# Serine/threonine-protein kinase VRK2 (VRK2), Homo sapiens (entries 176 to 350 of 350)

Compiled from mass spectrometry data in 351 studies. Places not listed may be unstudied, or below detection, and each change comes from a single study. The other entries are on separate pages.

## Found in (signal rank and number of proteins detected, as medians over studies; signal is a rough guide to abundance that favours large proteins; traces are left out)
brain endothelial cells	no. 4900 of 8500 (1 study)
hTERT RPE-1 cells	no. 4700 of 7800 (2 studies, 3800 to 5500)
iPSC-derived microglia	no. 4300 of 6500 (1 study)
OECM-1 cells	no. 4400 of 6700 (1 study)
HT-29 cells	no. 4900 of 8300 (4 studies, 3800 to 6200)
LPS141 cells	no. 4900 of 8200 (1 study)
HEK293T cells	no. 4500 of 7100 (12 studies, middle half 3500 to 4900)
BJ-5ta cells	no. 4300 of 6400 (1 study)
QBI-293 cells	no. 4500 of 7000 (1 study)
lung endothelial cells	no. 5000 of 8500 (1 study)
kidney endothelial cells	no. 5000 of 8500 (1 study)
T-REx-293 cells	no. 5100 of 8900 (1 study)
HFFF-TERT fibroblasts (Homo sapiens with human cytomegalovirus)	no. 4600 of 7300 (1 study)
colon organoids	no. 4700 of 7500 (1 study)
MM.1S cells	no. 5000 of 8300 (1 study)
NCI-H929 cells	no. 5000 of 8500 (1 study)
A431 cells	no. 4900 of 8000 (2 studies, 4600 to 5200)
iPSC-derived macrophages	no. 5300 of 9100 (1 study)
glioma stem cells	no. 4600 of 7000 (1 study)
KM12 cells	no. 4500 of 6700 (1 study)
mobilized peripheral blood CD34+ cells	no. 5100 of 8300 (1 study)
CD8+ CAR-T cells	no. 4400 of 6400 (1 study)
PSN1 cells	no. 5300 of 8900 (1 study)
liver sinusoidal endothelial cells	no. 4600 of 6800 (1 study)
liver endothelial cells	no. 5100 of 8400 (1 study)
NCI-H660 cells	no. 5400 of 9500 (1 study)
HEK293 cells	no. 4800 of 7200 (17 studies, middle half 3700 to 5500)
prostate cancer organoids	no. 4800 of 7100 (1 study)
T-ALL cells	no. 4900 of 7500 (1 study)
lymphoma cell lines	no. 5500 of 9100 (1 study)
placenta barrier model	no. 4900 of 7200 (1 study)
aortic endothelial cells	no. 5300 of 8600 (1 study)
leukemic stem/progenitor cells	no. 5100 of 7800 (1 study)
GAMG cells	no. 5000 of 7400 (1 study)
MDA-MB-231 cells	no. 5100 of 7700 (7 studies, 2400 to 6100)
pancreatic tumor	no. 5300 of 8200 (2 studies, 4900 to 5700)
SEM cells	no. 5300 of 8100 (1 study)
gastric cancer cell lines	no. 5100 of 7500 (1 study)
osteosarcoma cells	no. 5000 of 7100 (1 study)
hESC-derived organoids	no. 5000 of 7200 (1 study)
SK-MEL-147 cells	no. 5300 of 8000 (1 study)
lentoid bodies	no. 5600 of 8700 (1 study)
lung	no. 6000 of 9800 (2 studies, 5100 to 6800)
SW1463 cells	no. 5600 of 8600 (1 study)
cardiac endothelial cells	no. 5600 of 8400 (1 study)
head and neck squamous cell carcinoma tumor	no. 6000 of 9200 (1 study)
JJN-3 cells	no. 5900 of 8400 (1 study)
Merkel cell carcinoma xenograft tumor (Homo sapiens with Mus musculus)	no. 7400 of 11000 (1 study)

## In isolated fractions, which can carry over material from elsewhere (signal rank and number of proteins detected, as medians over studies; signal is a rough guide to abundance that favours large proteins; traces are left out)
RPE1 cells, chromatin	no. 480 of 4600 (1 study)
HEK293T cells, REEP5-positive ER membrane vesicles	no. 470 of 3700 (1 study)
HEK293T cells, SEC61b-positive ER membrane vesicles	no. 340 of 1700 (1 study)
P493-6 cells, membranes	no. 630 of 2700 (1 study)
U2OS cells, chromatin	no. 860 of 3100 (1 study)
fibroblasts, nucleus (Homo sapiens with Murine respirovirus)	no. 1400 of 6600 (1 study)
fibroblasts, nucleus	no. 1400 of 6600 (1 study)
PC-3 cells, membranes	no. 1400 of 4600 (1 study)
HEK293T cells, microsomes	no. 1700 of 6400 (1 study)
fibroblasts, organelles	no. 1800 of 6700 (1 study)
fibroblasts, organelles (Homo sapiens with Murine respirovirus)	no. 1900 of 6700 (1 study)

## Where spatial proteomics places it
plasma membrane (UniProt gives cytoplasm and endoplasmic reticulum)	U2OS cells, HCC827 cells, NCI-H322 cells
endoplasmic reticulum	HEK293 cells, A549 cells

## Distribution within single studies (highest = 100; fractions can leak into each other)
biliary tract cancer cell lines 100, pleura cancer cell lines 62, upper aerodigestive tract cancer cell lines 49, pancreas cancer cell lines 43, down to autonomic ganglia cancer cell lines 14
HCC70 cells 100, HCC1954 cells 81, HCC1937 cells 62, HCC1187 cells 61, down to BT-549 cells 34
SUM149PT cells 100, CAL-51 cells 85, BT-20 cells 80, MDA-MB-157 cells 71, down to HCC1419 cells 49
MDA-MB-468 cells 100, MDA-MB-231 cells 64, HCC1599 cells 61, SUM185PE cells 61, down to BT-549 cells 40
CCRF-SB cells 100, COG-LL-356h cells 92, COG-LL-402h cells 79, COG-LL-319h cells 72, down to MOLT-13 cells 18
SU.86.86 cells 100, KYSE-270 cells 62, COR-L24 cells 46, TT cells 41
CAL-33 cells 100, HEK293T cells 58, SK-N-AS cells 37, Jurkat cells 5
U2OS cells 100, HCT116 cells 50, HEK293T cells 47, RPE1 cells 46
HuH-6 cells 100, PLC/PRF/5 cells 75, Hep3B cells 75, SNU-182 cells 74, down to PH5CH hepatocytes 37
PANC-1 cells 100, Panc 10.05 cells 70, AsPC-1 cells 58, MIA PaCa-2 cells 33, down to SW1990 cells 3
U2OS cells 100, K562 cells 32, A549 cells 24, MCF7 cells 16, down to RKO cells 3
Huh-6 cells 100, PLC/PRF/5 cells 75, Hep3B cells 74, SNU-182 cells 74, down to PH5CH-LTm cells 15
fractions of neural stem cells: nucleus 100, whole 66, cytosol 47
fractions of HEK293T cells: REEP5-positive ER membrane vesicles 100, microsomes 25, whole 10
fractions of HEK293T cells: SEC61b-positive ER membrane vesicles 100, microsomes 22, whole 13

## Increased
doxycycline-induced EWSR1-FLI1 knockdown vs untreated — human A673 Ewing sarcoma cells with doxycycline-inducible EWSR1-FLI1 shRNA — 1.9x (n=3)
EBV infection (2 days) vs uninfected — primary B cells isolated from human peripheral blood and cultured — 2.8x (n=3)
EBV infection (4 days) vs uninfected — primary B cells isolated from human peripheral blood and cultured — 3.2x (n=3)
EBV infection (7 days) vs uninfected — primary B cells isolated from human peripheral blood and cultured — 2.8x (n=3)
EBV infection (14 days) vs uninfected — primary B cells isolated from human peripheral blood and cultured — 2.6x (n=3)
EBV infection (28 days) vs uninfected — primary B cells isolated from human peripheral blood and cultured — 2.8x (n=3)
interferon gamma vs untreated — human blood outgrowth endothelial cells grown in culture — 3.7x (n=3)
interferon gamma vs untreated — cultured human brain endothelial cells — 2.4x (n=3)
48 h after BCR stimulation vs before stimulation — primary chronic lymphocytic leukemia B cells from peripheral blood of patients, cultured ex vivo — quantified only in 48 h (n=6)
doxycycline-induced EWSR1-FLI1 knockdown vs untreated — human EW-22 Ewing sarcoma cells with doxycycline-inducible EWSR1-FLI1 shRNA — 2.1x (n=3)
doxycycline-induced EWSR1-FLI1 knockdown vs untreated — human EW-7 Ewing sarcoma cells with doxycycline-inducible EWSR1-FLI1 shRNA — 2.1x (n=3)
HBO1 overexpression vs empty vector — human HEK293T cells — quantified only in HBO1 overexpression (n=3)
MG132 vs DMSO in cysteine-free medium — human HEK293T cells — 2.4x (n=4)
HCMV infection (72 h) vs mock, in wild-type cells — human HFF-1 foreskin fibroblasts — 1.5x (n=4)
poliovirus (3 h) vs mock — polysomes isolated from human Huh7 cells — 3.9x (n=3)
poliovirus (4 h) vs mock — polysomes isolated from human Huh7 cells — 5.5x (n=3)
interferon gamma vs untreated — cultured human umbilical vein endothelial cells — 2.5x (n=3)
day 7 of differentiation vs day 0 iPSCs — human Ff-I01 iPSCs differentiated into hepatocyte-like cells in 2D culture — 1.9x (n=3)
day 9 of differentiation vs day 0 iPSCs — human Ff-I01 iPSCs differentiated into hepatocyte-like cells in 2D culture — 2.3x (n=3)
day 11 of differentiation vs day 0 iPSCs — human Ff-I01 iPSCs differentiated into hepatocyte-like cells in 2D culture — 2.3x (n=3)
day 13 of differentiation vs day 0 iPSCs — human Ff-I01 iPSCs differentiated into hepatocyte-like cells in 2D culture — 2.2x (n=3); this study has 2 more such comparisons
CTL019 CAR-T cells (3 days) vs no CAR-T cells, non-targeting control — human JeKo-1 mantle cell lymphoma cells with CRISPR activation — 1.8x (n=3)
lymphocyte-rich hepatocellular carcinoma vs adjacent normal tissue — formalin-fixed paraffin-embedded liver tissue from patients with hepatocellular carcinoma — 5x (n=13)
interferon gamma vs untreated — cultured human liver endothelial cells — 2.4x (n=3)
lung tumor vs normal tumor-adjacent tissue — lung tissue of non-small cell lung cancer patients — 1.6x (n=25)
interferon gamma vs untreated — cultured human lung endothelial cells — 2.4x (n=3)
hydroxychloroquine vs water control — human MIA PaCa-2 pancreatic cancer cells — quantified only in HCQ (n=3)
M1 polarization (LPS + IFN-gamma) vs M2 polarization (IL-4 + IL-13) — in vitro polarized macrophages derived from blood monocytes of healthy donors — 2.9x (n=3)
ZNF217 knockout vs wild type — human RC-K8 lymphoma cell clones — 1.4x (n=4)
M1-like polarization (IFN-gamma + LPS) vs M0 macrophages — PMA-differentiated human THP-1 macrophages — 1.7x (n=3)
TBXT-inhibiting DARPin D4 vs control DARPin E3_5, both with non-targeting sgRNA — human UM-Chor1 chordoma cells expressing Cas9 — 1.7x (n=3)

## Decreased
SARS-CoV-2 infection (24 h) vs mock — human Calu-3 cells — 1.3x (n=3)
cortical organoids (IDMA medium) vs undifferentiated iPSCs — 10-week cortical organoids differentiated from human induced pluripotent stem cells vs human induced pluripotent stem cells (UCLiOO017-A-1 line) — quantified only in iPSC (n=3)
Torin vs DMSO — cultured human cells (FamC set) — 1.3x (n=4)
embryoid body differentiation vs undifferentiated stem cells — embryoid bodies differentiated from human H9 embryonic stem cells vs human H9 embryonic stem cells — 1.4x (n=3)
neoplastic parenchyma vs histologically healthy acinar parenchyma — microdissected parenchymal regions of pancreas from pancreatic ductal adenocarcinoma patients — 3.3x (n=9)
CB039 (24 h) vs DMSO — human HCT-116 colon cancer cells — 1.5x (n=4)
indisulam (24 h) vs DMSO — human HCT116 cells — 2x (n=6)
PSTK knockout vs wild type, both treated with BSO — human HT-1080 cells — 1.5x (n=5)
PHD2 and GSTP1 double knockout vs control — human HT29 colorectal cancer cells — 1.9x (n=3)
DMAG-17 (3 days) vs untreated — proliferative early-passage human IMR90 lung fibroblasts — 2x (n=3)
induced hepatocytes vs iPSCs, both control — induced hepatocytes differentiated from human iPSCs in culture vs human induced pluripotent stem cells — 2.4x (n=5)
Ngn2-induced neurons (18 days) vs hiPSCs — human hiPSC-derived Ngn2-induced neurons vs human hiPSCs — 8.2x (n=2)
day 2 vs day 0 of neuronal differentiation — H9 human embryonic stem cells differentiating into induced neurons by NGN2 induction — 1.7x (n=2)
day 4 vs day 0 of neuronal differentiation — H9 human embryonic stem cells differentiating into induced neurons by NGN2 induction — 1.5x (n=2)
day 6 vs day 0 of neuronal differentiation — H9 human embryonic stem cells differentiating into induced neurons by NGN2 induction — 1.8x (n=2)
day 8 vs day 0 of neuronal differentiation — H9 human embryonic stem cells differentiating into induced neurons by NGN2 induction — 1.9x (n=2); this study has 2 more such comparisons
day 7 of neuronal induction vs undifferentiated iPSCs — human iPSC-derived cells carrying doxycycline-inducible NGN2, cultured feeder-free — 3.7x (n=3)
day 14 of neuronal induction vs undifferentiated iPSCs — human iPSC-derived cells carrying doxycycline-inducible NGN2, cultured feeder-free — 5.1x (n=3)
day 60 vs day 5 of maturation, wild type — human iPSC-derived cardiomyocytes — 3.5x (n=3)
day 7 of neuronal differentiation vs undifferentiated iPSCs — human KOLF2.1J iPSCs differentiated into neurons in culture — 2.3x (n=5)
day 21 of neuronal differentiation vs undifferentiated iPSCs — human KOLF2.1J iPSCs differentiated into neurons in culture — 14x (n=5)
day 1 vs day 0 of doxycycline-induced NGN3 differentiation — human NGN3-inducible iPSC-derived neurons (NGN3m line) differentiated in culture — 1.7x (n=3)
day 3 vs day 0 of doxycycline-induced NGN3 differentiation — human NGN3-inducible iPSC-derived neurons (NGN3m line) differentiated in culture — 3.2x (n=3)
day 5 vs day 0 of doxycycline-induced NGN3 differentiation — human NGN3-inducible iPSC-derived neurons (NGN3m line) differentiated in culture — 2.1x (n=3)
PMA vs untreated, in SNORD91A-inactivated cells — human K562 cells with SNORD91A gene inactivated — 1.5x (n=4)
imatinib-resistant ImR vs parental K562, both drug-free — human K562 chronic myeloid leukemia cells and their imatinib-resistant derivative ImR — 1.6x (n=4)
differentiation day 1 (24 h) vs proliferating myoblasts (day -1) — immortalized human KM155C25 skeletal muscle satellite cells — 1.3x (n=3)
differentiation day 2 (48 h) vs proliferating myoblasts (day -1) — immortalized human KM155C25 skeletal muscle satellite cells — 1.5x (n=3)
differentiation day 3 (72 h) vs proliferating myoblasts (day -1) — immortalized human KM155C25 skeletal muscle satellite cells — 1.8x (n=3)
differentiation day 4 (96 h) vs proliferating myoblasts (day -1) — immortalized human KM155C25 skeletal muscle satellite cells — 1.9x (n=3)
LNCaP prostate cancer cells vs benign RWPE-1 cells, both in MEM — human LNCaP prostate cancer cells vs human RWPE-1 benign prostate epithelial cells — 1.6x (n=3)
10 nM R1881 vs ethanol vehicle — human LNCaP cells grown in charcoal-stripped serum medium — 1.6x (n=3)
compound T (48 h) vs DMSO — human LNCaP cells — 1.7x (n=3)
tamoxifen-resistant (TAMR) vs parental, both serum-starved and unstimulated — human MCF7 breast cancer cells — 2x (n=3)
pomalidomide (24 h) vs DMSO — human MM.1S multiple myeloma cells — 1.4x (n=2)
radioresistant OE33R vs parental radiosensitive OE33P — human OE33 oesophageal adenocarcinoma cells — 1.7x (n=4)
5 uM brequinar (24 h) vs DMSO — human PaTu-8902 pancreatic cancer cells — 1.3x (n=3)
500 nM brequinar (7 days) vs DMSO — human PaTu-8902 pancreatic cancer cells — 2x (n=3)
5 uM brequinar (7 days) vs DMSO — human PaTu-8902 pancreatic cancer cells — 2.5x (n=3)
PC3 prostate cancer cells vs benign RWPE-1 cells, both in MEM — human PC3 prostate cancer cells vs human RWPE-1 benign prostate epithelial cells — 1.5x (n=3)
compound T (48 h) vs DMSO — human PC3 cells — 2.3x (n=3)
day 3 vs day 0 of neuronal induction, 2D culture — human ReNcell neural stem cells differentiated into neurons — 1.7x (n=2)
day 8 vs day 0 of neuronal induction, 2D culture — human ReNcell neural stem cells differentiated into neurons — 2.2x (n=2)
day 18 vs day 0 of neuronal induction, 2D culture — human ReNcell neural stem cells differentiated into neurons — 3.2x (n=2)
8 days vs 0 min of differentiation — human pluripotent stem cells differentiating into cerebral organoids — 1.4x (n=4)
acidic pH 6.4 vs pH 7.4, both in hypoxia — human SW1222 colorectal cancer cells — 1.8x (n=3)
Semliki Forest virus infection vs mock — human THP-1 cells — 1.7x (n=4)
CPSF6 knockdown vs non-silencing control, both at 37 °C — human U-2 OS osteosarcoma cells — 1.7x (n=4)
CPSF6 knockdown vs non-silencing control, both at 39 °C — human U-2 OS osteosarcoma cells — 1.5x (n=4)
EL133 vs DMSO — human U2OS cells — 1.7x (n=4)
reconditioning with whole blood vs decellularized — tissue-engineered human veins — 1.7x (n=15)

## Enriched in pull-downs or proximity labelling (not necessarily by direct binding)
TurboID-KCNK3 pull-down vs YFP or empty-vector control — streptavidin pull-downs of biotinylated proteins from human cells expressing TurboID constructs — quantified only in TurboID-KCNK3 (n=4)
TXNDC15-GFP pull-down vs control IP — GFP pull-downs from human cultured epithelial cells — quantified only in TXNDC15-GFP IP (n=2)
APEX2-lamin A fusion vs free APEX2 — streptavidin pull-downs of biotinylated proteins from live human HEK293T cells expressing APEX2 constructs — 10x (n=4)
IRE1α-TurboID vs V5-TurboID control, both with tunicamycin — streptavidin pull-downs of biotinylated proteins from human HMC-1.2 mast cell leukemia cells expressing IRE1α-TurboID vs streptavidin pull-downs of biotinylated proteins from human HMC-1.2 mast cell leukemia cells expressing V5-TurboID — quantified only in IRE1a TM (n=3)
APH1A-miniTurbo pull-down vs GFP-miniTurbo, both DMSO — streptavidin pull-downs of miniTurbo proximity labelling in human KBM7 cells — 5.5x (n=3)
ARNTL pull-down vs IgG, cells in FBS — RIME pull-downs from human LNCaP prostate cancer cells — quantified only in ARNTL FBS (n=4)
MCAM-BirA*-HA pull-down vs Lyn11-BirA*-HA pull-down — BioID streptavidin pull-downs from human melanoma cells — 5.3x (n=3)
BirA*-KRasG12V pull-down vs BirA* alone, cells on plastic dishes — streptavidin pull-downs from a human pancreatic cell line (KP4, Suit-2 or h6c7) expressing BirA* constructs — quantified only in KRas plastic (n=3)
NS2A BioID vs negative control — BioID proximity-labelled proteins from human T-REx HEK293 cells — 12x (n=3)
NS4A BioID vs negative control — BioID proximity-labelled proteins from human T-REx HEK293 cells — 18x (n=4)

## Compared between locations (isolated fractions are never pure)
late vs early endosomes, infected without amphotericin B — Homo sapiens A549 cells — 1.6x lower (n=3)
microsomes vs cell lysate — human HEK293T cells expressing cleavable epitope-tagged REEP5 — 2.4x higher (n=3)
microsomes vs cell lysate — human HEK293T cells expressing cleavable epitope-tagged SEC61b — 1.6x higher (n=3)
nucleus vs cytosol — human neural stem cells — 2.1x higher (n=4)

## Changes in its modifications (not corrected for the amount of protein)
S339 phosphorylation (Q86Y07): 10% serum (10 min) vs untreated — human DLD-1 cells — 2.2x lower (n=4)
S396 phosphorylation (Q86Y07): 10% serum (10 min) vs untreated — human ML-1 cells — 21x lower (n=4)
S396 phosphorylation (Q86Y07): DYRK1B-SFB overexpression (doxycycline, 36 h) vs DYRK1B control line — human RPE1 epithelial cells — 4.6x higher (n=2)